SNU56 – 56 kDa U1 small nuclear ribonucleoprotein component, Saccharomyces cerevisiae

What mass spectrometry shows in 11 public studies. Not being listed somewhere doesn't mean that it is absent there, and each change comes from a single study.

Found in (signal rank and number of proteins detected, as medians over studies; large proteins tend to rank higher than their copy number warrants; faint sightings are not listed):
• cultured cells [#2300 of 4000 (5 studies, 690 to 3200)]

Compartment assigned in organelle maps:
• nucleus [yeast cells]

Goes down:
• chromatin fraction of alpha-factor G1-arrested Saccharomyces cerevisiae cells; Zeocin vs untreated, in wild-type cells: 1.4-fold (n=3)
• Saccharomyces cerevisiae BY4741 yeast cells; spe1 deletion vs wild type, both under 6 h nitrogen starvation: quantified only in wild type (n=4)
• haploid Saccharomyces cerevisiae cells grown in SCD medium; prior heat shock vs no heat shock, 1 h glucose starvation: 1.9-fold (n=4)
• haploid Saccharomyces cerevisiae cells grown in SCD medium; prior heat shock vs no heat shock, 1 h glucose starvation with antimycin A: 1.6-fold (n=4)

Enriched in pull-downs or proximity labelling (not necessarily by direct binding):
• anti-HA pull-downs from Saccharomyces cerevisiae cell lysates; HA-PUB1 WT pull-down vs background control pull-down: 3.6-fold (n=5)
• anti-FLAG pull-downs from Saccharomyces cerevisiae cells; FLAG-tagged Jlp2 pull-down vs HA-tagged Jlp2 control: 6.1-fold (n=4)